## Drosophila melanogaster Tmem214 – AT01533p [Q9VKM7]

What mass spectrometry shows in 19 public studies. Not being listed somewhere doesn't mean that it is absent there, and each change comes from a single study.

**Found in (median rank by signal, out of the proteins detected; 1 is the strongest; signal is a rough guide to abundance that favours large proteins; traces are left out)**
* prepupa; no. 180 of 6900 (1 study)
* S2R+ cells; no. 240 of 4200 (1 study)
* larva; no. 360 of 5100 (2 studies, 250 to 460)
* embryo; no. 230 of 1600 (1 study)
* flight muscle; no. 340 of 2200 (1 study)
* trachea; no. 250 of 700 (1 study)
* whole body; no. 840 of 4300 (2 studies, 660 to 1000)
* head; no. 1000 of 5300 (3 studies, 730 to 2000)
* testis; no. 1000 of 5700 (1 study)
* midgut; no. 610 of 1900 (2 studies, 540 to 690)
* male accessory gland; no. 680 of 1500 (1 study)

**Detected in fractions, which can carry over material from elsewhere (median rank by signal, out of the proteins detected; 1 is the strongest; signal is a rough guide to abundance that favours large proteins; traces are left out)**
* S2 cells, lipid droplets; no. 120 of 4100 (1 study)
* L2-4 cells, soluble nuclear extract; no. 170 of 3800 (1 study)
* L2-4 cells, chromatin; no. 210 of 3400 (1 study)
* L2-4 cells, membranes; no. 320 of 3900 (1 study)
* L2-4 cells, final pellet; no. 300 of 3300 (1 study)
* embryo, nucleus; no. 630 of 3600 (1 study)
* Kc167 cells, nucleus; no. 810 of 3600 (1 study)
* L2-4 cells, cytoplasm; no. 930 of 3300 (1 study)

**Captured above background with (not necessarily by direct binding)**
* NeutrAvidin pull-downs of biotinylated proteins from fat body of Drosophila melanogaster larvae 6 h after wing imaginal disc ablation | Golgi Mgat2-TurboID vs cytosolic V5-TurboID labeling | 3.8x (n=3)
* NeutrAvidin pull-downs of biotinylated proteins from fat body of Drosophila melanogaster larvae 6 h after wing imaginal disc ablation | ER BirA*G3-ER vs cytosolic V5-TurboID labeling | 3.8x (n=3)
* NeutrAvidin pull-downs of biotinylated proteins from fat body of Drosophila melanogaster larvae 6 h after wing imaginal disc ablation | Golgi Mgat2-TurboID vs lacZ without TurboID | 2.1x (n=3)
* NeutrAvidin pull-downs of biotinylated proteins from fat body of Drosophila melanogaster larvae 0 h after wing imaginal disc ablation | Golgi Mgat2-TurboID vs cytosolic V5-TurboID labeling | 5.3x (n=3); this study has 4 more such comparisons
* nucleic acid affinity pull-downs from lysates of whole Drosophila melanogaster flies | double-stranded ISD vs single-stranded ISD DNA | 4.3x (n=3)